4alpha-Hydroxyformyl-4beta-methyl-5alpha-cholest-8-en-3beta-ol

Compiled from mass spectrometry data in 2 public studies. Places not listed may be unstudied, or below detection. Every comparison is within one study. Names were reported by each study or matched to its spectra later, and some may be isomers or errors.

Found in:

larva (Danio rerio) | 1 study
neutrophils (Homo sapiens) | 1 study

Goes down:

ndufs2-/- vs wild type [whole 7-day-old zebrafish larvae]: 5× (n=3)